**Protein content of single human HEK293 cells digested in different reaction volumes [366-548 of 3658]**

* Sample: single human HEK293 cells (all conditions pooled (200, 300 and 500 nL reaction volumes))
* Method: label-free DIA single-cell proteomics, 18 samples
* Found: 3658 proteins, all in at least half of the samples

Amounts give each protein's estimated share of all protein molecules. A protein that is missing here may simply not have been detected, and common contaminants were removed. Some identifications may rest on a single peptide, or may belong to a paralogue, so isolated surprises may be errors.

{"Gene": "ARPC2", "Accession": "O15144", "Protein": "Actin-related protein 2/3 complex subunit 2", "Abundance (%)": 0.036, "Seen in": "17/18"}
{"Gene": "GSTO1", "Accession": "P78417", "Protein": "Glutathione S-transferase omega-1", "Abundance (%)": 0.036, "Seen in": "18/18"}
{"Gene": "ASNS", "Accession": "P08243", "Protein": "Asparagine synthetase [glutamine-hydrolyzing]", "Abundance (%)": 0.036, "Seen in": "14/18"}
{"Gene": "CCT3", "Accession": "P49368", "Protein": "T-complex protein 1 subunit gamma", "Abundance (%)": 0.036, "Seen in": "10/18"}
{"Gene": "DDOST", "Accession": "P39656", "Protein": "Dolichyl-diphosphooligosaccharide--protein glycosyltransferase 48 kDa subunit", "Abundance (%)": 0.036, "Seen in": "13/18"}
{"Gene": "DYNLRB1", "Accession": "Q9NP97", "Protein": "Dynein light chain roadblock-type 1", "Abundance (%)": 0.036, "Seen in": "18/18"}
{"Gene": "TMX1", "Accession": "Q9H3N1", "Protein": "Thioredoxin-related transmembrane protein 1", "Abundance (%)": 0.036, "Seen in": "18/18"}
{"Gene": "SNRNP70", "Accession": "P08621", "Protein": "U1 small nuclear ribonucleoprotein 70 kDa", "Abundance (%)": 0.036, "Seen in": "18/18"}
{"Gene": "ANXA2", "Accession": "P07355", "Protein": "Annexin A2", "Abundance (%)": 0.036, "Seen in": "13/18"}
{"Gene": "PABPC4", "Accession": "Q13310", "Protein": "Polyadenylate-binding protein 4", "Abundance (%)": 0.036, "Seen in": "16/18"}
{"Gene": "HNRNPF", "Accession": "P52597", "Protein": "Heterogeneous nuclear ribonucleoprotein F", "Abundance (%)": 0.036, "Seen in": "12/18"}
{"Gene": "GRPEL1", "Accession": "Q9HAV7", "Protein": "GrpE protein homolog 1, mitochondrial", "Abundance (%)": 0.035, "Seen in": "16/18"}
{"Gene": "UBE2K", "Accession": "P61086", "Protein": "Ubiquitin-conjugating enzyme E2 K", "Abundance (%)": 0.035, "Seen in": "18/18"}
{"Gene": "RBM14", "Accession": "Q96PK6", "Protein": "RNA-binding protein 14", "Abundance (%)": 0.035, "Seen in": "15/18"}
{"Gene": "GNB4", "Accession": "Q9HAV0", "Protein": "Guanine nucleotide-binding protein subunit beta-4", "Abundance (%)": 0.035, "Seen in": "18/18"}
{"Gene": "MRPS28", "Accession": "Q9Y2Q9", "Protein": "Small ribosomal subunit protein bS1m", "Abundance (%)": 0.035, "Seen in": "17/18"}
{"Gene": "MRPL50", "Accession": "Q8N5N7", "Protein": "Large ribosomal subunit protein mL50", "Abundance (%)": 0.035, "Seen in": "18/18"}
{"Gene": "PSMA1", "Accession": "P25786", "Protein": "Proteasome subunit alpha type-1", "Abundance (%)": 0.035, "Seen in": "13/18"}
{"Gene": "SRP14", "Accession": "P37108", "Protein": "Signal recognition particle 14 kDa protein", "Abundance (%)": 0.035, "Seen in": "13/18"}
{"Gene": "EIF2S1", "Accession": "P05198", "Protein": "Eukaryotic translation initiation factor 2 subunit 1", "Abundance (%)": 0.035, "Seen in": "16/18"}
{"Gene": "RPA2", "Accession": "P15927", "Protein": "Replication protein A 32 kDa subunit", "Abundance (%)": 0.035, "Seen in": "15/18"}
{"Gene": "EIF6", "Accession": "P56537", "Protein": "Eukaryotic translation initiation factor 6", "Abundance (%)": 0.034, "Seen in": "18/18"}
{"Gene": "UQCRB", "Accession": "P14927", "Protein": "Cytochrome b-c1 complex subunit 7", "Abundance (%)": 0.034, "Seen in": "18/18"}
{"Gene": "PSMC5", "Accession": "P62195", "Protein": "26S proteasome regulatory subunit 8", "Abundance (%)": 0.034, "Seen in": "17/18"}
{"Gene": "MAT2A", "Accession": "P31153", "Protein": "S-adenosylmethionine synthase isoform type-2", "Abundance (%)": 0.034, "Seen in": "18/18"}
{"Gene": "HSD17B10", "Accession": "Q99714", "Protein": "3-hydroxyacyl-CoA dehydrogenase type-2", "Abundance (%)": 0.034, "Seen in": "18/18"}
{"Gene": "SNRPC", "Accession": "P09234", "Protein": "U1 small nuclear ribonucleoprotein C", "Abundance (%)": 0.034, "Seen in": "18/18"}
{"Gene": "NOL7", "Accession": "Q9UMY1", "Protein": "U3 small nucleolar RNA-associated protein NOL7", "Abundance (%)": 0.034, "Seen in": "17/18"}
{"Gene": "SF3A2", "Accession": "Q15428", "Protein": "Splicing factor 3A subunit 2", "Abundance (%)": 0.034, "Seen in": "15/18"}
{"Gene": "PSMD8", "Accession": "P48556", "Protein": "26S proteasome non-ATPase regulatory subunit 8", "Abundance (%)": 0.034, "Seen in": "18/18"}
{"Gene": "SBDS", "Accession": "Q9Y3A5", "Protein": "Ribosome maturation protein SBDS", "Abundance (%)": 0.034, "Seen in": "16/18"}
{"Gene": "RPL10", "Accession": "P27635", "Protein": "Large ribosomal subunit protein uL16", "Abundance (%)": 0.034, "Seen in": "16/18"}
{"Gene": "KARS1", "Accession": "Q15046", "Protein": "Lysine--tRNA ligase", "Abundance (%)": 0.034, "Seen in": "17/18"}
{"Gene": "FASN", "Accession": "P49327", "Protein": "Fatty acid synthase", "Abundance (%)": 0.034, "Seen in": "9/18"}
{"Gene": "DUT", "Accession": "P33316", "Protein": "Deoxyuridine 5'-triphosphate nucleotidohydrolase, mitochondrial", "Abundance (%)": 0.034, "Seen in": "18/18"}
{"Gene": "BTF3L4", "Accession": "Q96K17", "Protein": "Transcription factor BTF3 homolog 4", "Abundance (%)": 0.033, "Seen in": "17/18"}
{"Gene": "LRPPRC", "Accession": "P42704", "Protein": "Leucine-rich PPR motif-containing protein, mitochondrial", "Abundance (%)": 0.033, "Seen in": "13/18"}
{"Gene": "CDC37", "Accession": "Q16543", "Protein": "Hsp90 co-chaperone Cdc37", "Abundance (%)": 0.033, "Seen in": "9/18"}
{"Gene": "PUF60", "Accession": "Q9UHX1", "Protein": "Poly(U)-binding-splicing factor PUF60", "Abundance (%)": 0.033, "Seen in": "17/18"}
{"Gene": "NDUFA5", "Accession": "Q16718", "Protein": "NADH dehydrogenase [ubiquinone] 1 alpha subcomplex subunit 5", "Abundance (%)": 0.033, "Seen in": "17/18"}
{"Gene": "ABRACL", "Accession": "Q9P1F3", "Protein": "Costars family protein ABRACL", "Abundance (%)": 0.033, "Seen in": "18/18"}
{"Gene": "PSMD11", "Accession": "O00231", "Protein": "26S proteasome non-ATPase regulatory subunit 11", "Abundance (%)": 0.033, "Seen in": "12/18"}
{"Gene": "UCHL5", "Accession": "Q9Y5K5", "Protein": "Ubiquitin carboxyl-terminal hydrolase isozyme L5", "Abundance (%)": 0.033, "Seen in": "15/18"}
{"Gene": "PSMA3", "Accession": "P25788", "Protein": "Proteasome subunit alpha type-3", "Abundance (%)": 0.033, "Seen in": "18/18"}
{"Gene": "SERF2", "Accession": "P84101", "Protein": "Small EDRK-rich factor 2", "Abundance (%)": 0.033, "Seen in": "18/18"}
{"Gene": "HMGN3", "Accession": "Q15651", "Protein": "High mobility group nucleosome-binding domain-containing protein 3", "Abundance (%)": 0.033, "Seen in": "18/18"}
{"Gene": "MRPS23", "Accession": "Q9Y3D9", "Protein": "Small ribosomal subunit protein mS23", "Abundance (%)": 0.033, "Seen in": "18/18"}
{"Gene": "JPT2", "Accession": "Q9H910", "Protein": "Jupiter microtubule associated homolog 2", "Abundance (%)": 0.033, "Seen in": "16/18"}
{"Gene": "CLIC1", "Accession": "O00299", "Protein": "Chloride intracellular channel protein 1", "Abundance (%)": 0.033, "Seen in": "18/18"}
{"Gene": "PGRMC2", "Accession": "O15173", "Protein": "Membrane-associated progesterone receptor component 2", "Abundance (%)": 0.033, "Seen in": "18/18"}
{"Gene": "ENSA", "Accession": "O43768", "Protein": "Alpha-endosulfine", "Abundance (%)": 0.033, "Seen in": "18/18"}
{"Gene": "SGTA", "Accession": "O43765", "Protein": "Small glutamine-rich tetratricopeptide repeat-containing protein alpha", "Abundance (%)": 0.033, "Seen in": "17/18"}
{"Gene": "DPM3", "Accession": "Q9P2X0", "Protein": "Dolichol-phosphate mannosyltransferase subunit 3", "Abundance (%)": 0.032, "Seen in": "18/18"}
{"Gene": "CNN3", "Accession": "Q15417", "Protein": "Calponin-3", "Abundance (%)": 0.032, "Seen in": "18/18"}
{"Gene": "HARS1", "Accession": "P12081", "Protein": "Histidine--tRNA ligase, cytoplasmic", "Abundance (%)": 0.032, "Seen in": "18/18"}
{"Gene": "S100A13", "Accession": "Q99584", "Protein": "Protein S100-A13", "Abundance (%)": 0.032, "Seen in": "18/18"}
{"Gene": "SARS1", "Accession": "P49591", "Protein": "Serine--tRNA ligase, cytoplasmic", "Abundance (%)": 0.032, "Seen in": "15/18"}
{"Gene": "PPM1G", "Accession": "O15355", "Protein": "Protein phosphatase 1G", "Abundance (%)": 0.032, "Seen in": "15/18"}
{"Gene": "PDHB", "Accession": "P11177", "Protein": "Pyruvate dehydrogenase E1 component subunit beta, mitochondrial", "Abundance (%)": 0.032, "Seen in": "17/18"}
{"Gene": "WBP2", "Accession": "Q969T9", "Protein": "WW domain-binding protein 2", "Abundance (%)": 0.031, "Seen in": "17/18"}
{"Gene": "PSMD3", "Accession": "O43242", "Protein": "26S proteasome non-ATPase regulatory subunit 3", "Abundance (%)": 0.031, "Seen in": "14/18"}
{"Gene": "SKP1", "Accession": "P63208", "Protein": "S-phase kinase-associated protein 1", "Abundance (%)": 0.031, "Seen in": "17/18"}
{"Gene": "DDX5", "Accession": "P17844", "Protein": "Probable ATP-dependent RNA helicase DDX5", "Abundance (%)": 0.031, "Seen in": "10/18"}
{"Gene": "MRGBP", "Accession": "Q9NV56", "Protein": "MRG/MORF4L-binding protein", "Abundance (%)": 0.031, "Seen in": "17/18"}
{"Gene": "NRAS", "Accession": "P01111", "Protein": "GTPase NRas", "Abundance (%)": 0.031, "Seen in": "18/18"}
{"Gene": "SEC61A1", "Accession": "P61619", "Protein": "Protein transport protein Sec61 subunit alpha isoform 1", "Abundance (%)": 0.031, "Seen in": "14/18"}
{"Gene": "PPP1CA", "Accession": "P62136", "Protein": "Serine/threonine-protein phosphatase PP1-alpha catalytic subunit", "Abundance (%)": 0.031, "Seen in": "17/18"}
{"Gene": "KHSRP", "Accession": "Q92945", "Protein": "Far upstream element-binding protein 2", "Abundance (%)": 0.031, "Seen in": "9/18"}
{"Gene": "RAB6A", "Accession": "P20340", "Protein": "Ras-related protein Rab-6A", "Abundance (%)": 0.031, "Seen in": "17/18"}
{"Gene": "SNX3", "Accession": "O60493", "Protein": "Sorting nexin-3", "Abundance (%)": 0.031, "Seen in": "18/18"}
{"Gene": "CKAP4", "Accession": "Q07065", "Protein": "Cytoskeleton-associated protein 4", "Abundance (%)": 0.031, "Seen in": "14/18"}
{"Gene": "HADH", "Accession": "Q16836", "Protein": "Hydroxyacyl-coenzyme A dehydrogenase, mitochondrial", "Abundance (%)": 0.031, "Seen in": "18/18"}
{"Gene": "TRAP1", "Accession": "Q12931", "Protein": "Heat shock protein 75 kDa, mitochondrial", "Abundance (%)": 0.031, "Seen in": "11/18"}
{"Gene": "GABARAPL2", "Accession": "P60520", "Protein": "Gamma-aminobutyric acid receptor-associated protein-like 2", "Abundance (%)": 0.031, "Seen in": "15/18"}
{"Gene": "DAD1", "Accession": "P61803", "Protein": "Dolichyl-diphosphooligosaccharide--protein glycosyltransferase subunit DAD1", "Abundance (%)": 0.031, "Seen in": "17/18"}
{"Gene": "CHCHD3", "Accession": "Q9NX63", "Protein": "MICOS complex subunit MIC19", "Abundance (%)": 0.031, "Seen in": "18/18"}
{"Gene": "BOLA2", "Accession": "Q9H3K6", "Protein": "BolA-like protein 2", "Abundance (%)": 0.031, "Seen in": "18/18"}
{"Gene": "PSMC3", "Accession": "P17980", "Protein": "26S proteasome regulatory subunit 6A", "Abundance (%)": 0.03, "Seen in": "17/18"}
{"Gene": "SSBP1", "Accession": "Q04837", "Protein": "Single-stranded DNA-binding protein, mitochondrial", "Abundance (%)": 0.03, "Seen in": "17/18"}
{"Gene": "SRSF6", "Accession": "Q13247", "Protein": "Serine/arginine-rich splicing factor 6", "Abundance (%)": 0.03, "Seen in": "18/18"}
{"Gene": "PSMC2", "Accession": "P35998", "Protein": "26S proteasome regulatory subunit 7", "Abundance (%)": 0.03, "Seen in": "14/18"}
{"Gene": "ILF2", "Accession": "Q12905", "Protein": "Interleukin enhancer-binding factor 2", "Abundance (%)": 0.03, "Seen in": "13/18"}
{"Gene": "RDX", "Accession": "P35241", "Protein": "Radixin", "Abundance (%)": 0.03, "Seen in": "9/18"}
{"Gene": "TIMM9", "Accession": "Q9Y5J7", "Protein": "Mitochondrial import inner membrane translocase subunit Tim9", "Abundance (%)": 0.03, "Seen in": "18/18"}
{"Gene": "DDB1", "Accession": "Q16531", "Protein": "DNA damage-binding protein 1", "Abundance (%)": 0.03, "Seen in": "14/18"}
{"Gene": "PGAM1", "Accession": "P18669", "Protein": "Phosphoglycerate mutase 1", "Abundance (%)": 0.03, "Seen in": "17/18"}
{"Gene": "PSMB6", "Accession": "P28072", "Protein": "Proteasome subunit beta type-6", "Abundance (%)": 0.03, "Seen in": "18/18"}
{"Gene": "PSMC1", "Accession": "P62191", "Protein": "26S proteasome regulatory subunit 4", "Abundance (%)": 0.03, "Seen in": "14/18"}
{"Gene": "DARS1", "Accession": "P14868", "Protein": "Aspartate--tRNA ligase, cytoplasmic", "Abundance (%)": 0.03, "Seen in": "11/18"}
{"Gene": "AP2S1", "Accession": "P53680", "Protein": "AP-2 complex subunit sigma", "Abundance (%)": 0.029, "Seen in": "15/18"}
{"Gene": "NHP2", "Accession": "Q9NX24", "Protein": "H/ACA ribonucleoprotein complex subunit 2", "Abundance (%)": 0.029, "Seen in": "18/18"}
{"Gene": "RPA1", "Accession": "P27694", "Protein": "Replication protein A 70 kDa DNA-binding subunit", "Abundance (%)": 0.029, "Seen in": "14/18"}
{"Gene": "GLOD4", "Accession": "Q9HC38", "Protein": "Glyoxalase domain-containing protein 4", "Abundance (%)": 0.029, "Seen in": "18/18"}
{"Gene": "EIF2S2", "Accession": "P20042", "Protein": "Eukaryotic translation initiation factor 2 subunit 2", "Abundance (%)": 0.029, "Seen in": "18/18"}
{"Gene": "SH3BGRL", "Accession": "O75368", "Protein": "Adapter SH3BGRL", "Abundance (%)": 0.029, "Seen in": "14/18"}
{"Gene": "YBX1", "Accession": "P67809", "Protein": "Y-box-binding protein 1", "Abundance (%)": 0.029, "Seen in": "10/18"}
{"Gene": "S100A11", "Accession": "P31949", "Protein": "Protein S100-A11", "Abundance (%)": 0.029, "Seen in": "18/18"}
{"Gene": "LUC7L2", "Accession": "Q9Y383", "Protein": "Putative RNA-binding protein Luc7-like 2", "Abundance (%)": 0.029, "Seen in": "18/18"}
{"Gene": "NDUFB4", "Accession": "O95168", "Protein": "NADH dehydrogenase [ubiquinone] 1 beta subcomplex subunit 4", "Abundance (%)": 0.029, "Seen in": "18/18"}
{"Gene": "ADH5", "Accession": "P11766", "Protein": "Alcohol dehydrogenase class-3", "Abundance (%)": 0.029, "Seen in": "18/18"}
{"Gene": "NENF", "Accession": "Q9UMX5", "Protein": "Neudesin", "Abundance (%)": 0.029, "Seen in": "18/18"}
{"Gene": "NADK2", "Accession": "Q4G0N4", "Protein": "NAD kinase 2, mitochondrial", "Abundance (%)": 0.029, "Seen in": "18/18"}
{"Gene": "PSMD4", "Accession": "P55036", "Protein": "26S proteasome non-ATPase regulatory subunit 4", "Abundance (%)": 0.028, "Seen in": "18/18"}
{"Gene": "PCMT1", "Accession": "P22061", "Protein": "Protein-L-isoaspartate(D-aspartate) O-methyltransferase", "Abundance (%)": 0.028, "Seen in": "13/18"}
{"Gene": "MRPL17", "Accession": "Q9NRX2", "Protein": "Large ribosomal subunit protein bL17m", "Abundance (%)": 0.028, "Seen in": "18/18"}
{"Gene": "PSMB7", "Accession": "Q99436", "Protein": "Proteasome subunit beta type-7", "Abundance (%)": 0.028, "Seen in": "18/18"}
{"Gene": "DTYMK", "Accession": "P23919", "Protein": "Thymidylate kinase", "Abundance (%)": 0.028, "Seen in": "18/18"}
{"Gene": "SSRP1", "Accession": "Q08945", "Protein": "FACT complex subunit SSRP1", "Abundance (%)": 0.028, "Seen in": "13/18"}
{"Gene": "LSM3", "Accession": "P62310", "Protein": "U6 snRNA-associated Sm-like protein LSm3", "Abundance (%)": 0.028, "Seen in": "18/18"}
{"Gene": "CDK2", "Accession": "P24941", "Protein": "Cyclin-dependent kinase 2", "Abundance (%)": 0.028, "Seen in": "17/18"}
{"Gene": "NME2P1", "Accession": "O60361", "Protein": "Putative nucleoside diphosphate kinase", "Abundance (%)": 0.028, "Seen in": "18/18"}
{"Gene": "NAP1L1", "Accession": "P55209", "Protein": "Nucleosome assembly protein 1-like 1", "Abundance (%)": 0.028, "Seen in": "18/18"}
{"Gene": "FKBP3", "Accession": "Q00688", "Protein": "Peptidyl-prolyl cis-trans isomerase FKBP3", "Abundance (%)": 0.027, "Seen in": "18/18"}
{"Gene": "SDHB", "Accession": "P21912", "Protein": "Succinate dehydrogenase [ubiquinone] iron-sulfur subunit, mitochondrial", "Abundance (%)": 0.027, "Seen in": "16/18"}
{"Gene": "MRTO4", "Accession": "Q9UKD2", "Protein": "mRNA turnover protein 4 homolog", "Abundance (%)": 0.027, "Seen in": "18/18"}
{"Gene": "PFDN2", "Accession": "Q9UHV9", "Protein": "Prefoldin subunit 2", "Abundance (%)": 0.027, "Seen in": "14/18"}
{"Gene": "GRHPR", "Accession": "Q9UBQ7", "Protein": "Glyoxylate reductase/hydroxypyruvate reductase", "Abundance (%)": 0.027, "Seen in": "11/18"}
{"Gene": "SLC1A5", "Accession": "Q15758", "Protein": "Neutral amino acid transporter B(0)", "Abundance (%)": 0.027, "Seen in": "17/18"}
{"Gene": "PPAT", "Accession": "Q06203", "Protein": "Amidophosphoribosyltransferase", "Abundance (%)": 0.027, "Seen in": "18/18"}
{"Gene": "NUDT5", "Accession": "Q9UKK9", "Protein": "ADP-sugar pyrophosphatase", "Abundance (%)": 0.027, "Seen in": "16/18"}
{"Gene": "RANGAP1", "Accession": "P46060", "Protein": "Ran GTPase-activating protein 1", "Abundance (%)": 0.027, "Seen in": "15/18"}
{"Gene": "ATP1B3", "Accession": "P54709", "Protein": "Sodium/potassium-transporting ATPase subunit beta-3", "Abundance (%)": 0.027, "Seen in": "13/18"}
{"Gene": "CLIC4", "Accession": "Q9Y696", "Protein": "Chloride intracellular channel protein 4", "Abundance (%)": 0.027, "Seen in": "12/18"}
{"Gene": "ETFA", "Accession": "P13804", "Protein": "Electron transfer flavoprotein subunit alpha, mitochondrial", "Abundance (%)": 0.027, "Seen in": "18/18"}
{"Gene": "ACOT7", "Accession": "O00154", "Protein": "Cytosolic acyl coenzyme A thioester hydrolase", "Abundance (%)": 0.027, "Seen in": "17/18"}
{"Gene": "SEC22B", "Accession": "O75396", "Protein": "Vesicle-trafficking protein SEC22b", "Abundance (%)": 0.027, "Seen in": "17/18"}
{"Gene": "CSE1L", "Accession": "P55060", "Protein": "Exportin-2", "Abundance (%)": 0.027, "Seen in": "16/18"}
{"Gene": "VAPA", "Accession": "Q9P0L0", "Protein": "Vesicle-associated membrane protein-associated protein A", "Abundance (%)": 0.027, "Seen in": "16/18"}
{"Gene": "HADHA", "Accession": "P40939", "Protein": "Trifunctional enzyme subunit alpha, mitochondrial", "Abundance (%)": 0.027, "Seen in": "15/18"}
{"Gene": "FUBP3", "Accession": "Q96I24", "Protein": "Far upstream element-binding protein 3", "Abundance (%)": 0.027, "Seen in": "15/18"}
{"Gene": "PPIH", "Accession": "O43447", "Protein": "Peptidyl-prolyl cis-trans isomerase H", "Abundance (%)": 0.027, "Seen in": "16/18"}
{"Gene": "PSMD14", "Accession": "O00487", "Protein": "26S proteasome non-ATPase regulatory subunit 14", "Abundance (%)": 0.027, "Seen in": "14/18"}
{"Gene": "CCT7", "Accession": "Q99832", "Protein": "T-complex protein 1 subunit eta", "Abundance (%)": 0.026, "Seen in": "9/18"}
{"Gene": "DSTN", "Accession": "P60981", "Protein": "Destrin", "Abundance (%)": 0.026, "Seen in": "15/18"}
{"Gene": "TRAPPC3", "Accession": "O43617", "Protein": "Trafficking protein particle complex subunit 3", "Abundance (%)": 0.026, "Seen in": "18/18"}
{"Gene": "SF3B3", "Accession": "Q15393", "Protein": "Splicing factor 3B subunit 3", "Abundance (%)": 0.026, "Seen in": "11/18"}
{"Gene": "TKT", "Accession": "P29401", "Protein": "Transketolase", "Abundance (%)": 0.026, "Seen in": "11/18"}
{"Gene": "MTPN", "Accession": "P58546", "Protein": "Myotrophin", "Abundance (%)": 0.026, "Seen in": "18/18"}
{"Gene": "PSMD13", "Accession": "Q9UNM6", "Protein": "26S proteasome non-ATPase regulatory subunit 13", "Abundance (%)": 0.026, "Seen in": "14/18"}
{"Gene": "TIMM8B", "Accession": "Q9Y5J9", "Protein": "Mitochondrial import inner membrane translocase subunit Tim8 B", "Abundance (%)": 0.026, "Seen in": "18/18"}
{"Gene": "PHF5A", "Accession": "Q7RTV0", "Protein": "PHD finger-like domain-containing protein 5A", "Abundance (%)": 0.026, "Seen in": "15/18"}
{"Gene": "AIFM1", "Accession": "O95831", "Protein": "Apoptosis-inducing factor 1, mitochondrial", "Abundance (%)": 0.026, "Seen in": "14/18"}
{"Gene": "CPSF6", "Accession": "Q16630", "Protein": "Cleavage and polyadenylation specificity factor subunit 6", "Abundance (%)": 0.026, "Seen in": "18/18"}
{"Gene": "ACLY", "Accession": "P53396", "Protein": "ATP-citrate synthase", "Abundance (%)": 0.026, "Seen in": "13/18"}
{"Gene": "EIF4A3", "Accession": "P38919", "Protein": "Eukaryotic initiation factor 4A-III", "Abundance (%)": 0.026, "Seen in": "11/18"}
{"Gene": "LSM7", "Accession": "Q9UK45", "Protein": "U6 snRNA-associated Sm-like protein LSm7", "Abundance (%)": 0.026, "Seen in": "18/18"}
{"Gene": "NAA10", "Accession": "P41227", "Protein": "N-alpha-acetyltransferase 10", "Abundance (%)": 0.026, "Seen in": "18/18"}
{"Gene": "MT-CO2", "Accession": "P00403", "Protein": "Cytochrome c oxidase subunit 2", "Abundance (%)": 0.025, "Seen in": "18/18"}
{"Gene": "FUBP1", "Accession": "Q96AE4", "Protein": "Far upstream element-binding protein 1", "Abundance (%)": 0.025, "Seen in": "14/18"}
{"Gene": "TXNDC12", "Accession": "O95881", "Protein": "Thioredoxin domain-containing protein 12", "Abundance (%)": 0.025, "Seen in": "16/18"}
{"Gene": "EIF3K", "Accession": "Q9UBQ5", "Protein": "Eukaryotic translation initiation factor 3 subunit K", "Abundance (%)": 0.025, "Seen in": "15/18"}
{"Gene": "ARPC3", "Accession": "O15145", "Protein": "Actin-related protein 2/3 complex subunit 3", "Abundance (%)": 0.025, "Seen in": "17/18"}
{"Gene": "MCM7", "Accession": "P33993", "Protein": "DNA replication licensing factor MCM7", "Abundance (%)": 0.025, "Seen in": "16/18"}
{"Gene": "CDC42", "Accession": "P60953", "Protein": "Cell division control protein 42 homolog", "Abundance (%)": 0.025, "Seen in": "18/18"}
{"Gene": "MAD2L1", "Accession": "Q13257", "Protein": "Mitotic spindle assembly checkpoint protein MAD2A", "Abundance (%)": 0.025, "Seen in": "17/18"}
{"Gene": "HNRNPH3", "Accession": "P31942", "Protein": "Heterogeneous nuclear ribonucleoprotein H3", "Abundance (%)": 0.025, "Seen in": "12/18"}
{"Gene": "TOMM40", "Accession": "O96008", "Protein": "Mitochondrial import receptor subunit TOM40 homolog", "Abundance (%)": 0.025, "Seen in": "18/18"}
{"Gene": "GNL3", "Accession": "Q9BVP2", "Protein": "Guanine nucleotide-binding protein-like 3", "Abundance (%)": 0.024, "Seen in": "15/18"}
{"Gene": "EIF3D", "Accession": "O15371", "Protein": "Eukaryotic translation initiation factor 3 subunit D", "Abundance (%)": 0.024, "Seen in": "16/18"}
{"Gene": "CAPZB", "Accession": "P47756", "Protein": "F-actin-capping protein subunit beta", "Abundance (%)": 0.024, "Seen in": "14/18"}
{"Gene": "RAB5C", "Accession": "P51148", "Protein": "Ras-related protein Rab-5C", "Abundance (%)": 0.024, "Seen in": "18/18"}
{"Gene": "ARPC1B", "Accession": "O15143", "Protein": "Actin-related protein 2/3 complex subunit 1B", "Abundance (%)": 0.024, "Seen in": "18/18"}
{"Gene": "ACP1", "Accession": "P24666", "Protein": "Low molecular weight phosphotyrosine protein phosphatase", "Abundance (%)": 0.024, "Seen in": "18/18"}
{"Gene": "CDV3", "Accession": "Q9UKY7", "Protein": "Protein CDV3 homolog", "Abundance (%)": 0.024, "Seen in": "17/18"}
{"Gene": "STUB1", "Accession": "Q9UNE7", "Protein": "E3 ubiquitin-protein ligase CHIP", "Abundance (%)": 0.024, "Seen in": "16/18"}
{"Gene": "ACTR1A", "Accession": "P61163", "Protein": "Alpha-centractin", "Abundance (%)": 0.024, "Seen in": "16/18"}
{"Gene": "SUPT16H", "Accession": "Q9Y5B9", "Protein": "FACT complex subunit SPT16", "Abundance (%)": 0.024, "Seen in": "10/18"}
{"Gene": "POLR2K", "Accession": "P53803", "Protein": "DNA-directed RNA polymerases I, II, and III subunit RPABC4", "Abundance (%)": 0.024, "Seen in": "18/18"}
{"Gene": "EEF1E1", "Accession": "O43324", "Protein": "Eukaryotic translation elongation factor 1 epsilon-1", "Abundance (%)": 0.024, "Seen in": "17/18"}
{"Gene": "RPN2", "Accession": "P04844", "Protein": "Dolichyl-diphosphooligosaccharide--protein glycosyltransferase subunit 2", "Abundance (%)": 0.024, "Seen in": "16/18"}
{"Gene": "ALDOC", "Accession": "P09972", "Protein": "Fructose-bisphosphate aldolase C", "Abundance (%)": 0.024, "Seen in": "15/18"}
{"Gene": "EIF3B", "Accession": "P55884", "Protein": "Eukaryotic translation initiation factor 3 subunit B", "Abundance (%)": 0.024, "Seen in": "12/18"}
{"Gene": "EDF1", "Accession": "O60869", "Protein": "Endothelial differentiation-related factor 1", "Abundance (%)": 0.024, "Seen in": "18/18"}
{"Gene": "FAM136A", "Accession": "Q96C01", "Protein": "Protein FAM136A", "Abundance (%)": 0.024, "Seen in": "18/18"}
{"Gene": "GPI", "Accession": "P06744", "Protein": "Glucose-6-phosphate isomerase", "Abundance (%)": 0.024, "Seen in": "16/18"}
{"Gene": "PYGL", "Accession": "P06737", "Protein": "Glycogen phosphorylase, liver form", "Abundance (%)": 0.024, "Seen in": "12/18"}
{"Gene": "CLNS1A", "Accession": "P54105", "Protein": "Methylosome subunit pICln", "Abundance (%)": 0.023, "Seen in": "18/18"}
{"Gene": "TOMM5", "Accession": "Q8N4H5", "Protein": "Mitochondrial import receptor subunit TOM5 homolog", "Abundance (%)": 0.023, "Seen in": "15/18"}
{"Gene": "PPIL1", "Accession": "Q9Y3C6", "Protein": "Peptidyl-prolyl cis-trans isomerase-like 1", "Abundance (%)": 0.023, "Seen in": "18/18"}
{"Gene": "HNRNPDL", "Accession": "O14979", "Protein": "Heterogeneous nuclear ribonucleoprotein D-like", "Abundance (%)": 0.023, "Seen in": "17/18"}
{"Gene": "SRSF10", "Accession": "O75494", "Protein": "Serine/arginine-rich splicing factor 10", "Abundance (%)": 0.023, "Seen in": "15/18"}
{"Gene": "RPS27L", "Accession": "Q71UM5", "Protein": "Ribosomal protein eS27-like", "Abundance (%)": 0.023, "Seen in": "18/18"}
{"Gene": "MCM3", "Accession": "P25205", "Protein": "DNA replication licensing factor MCM3", "Abundance (%)": 0.023, "Seen in": "14/18"}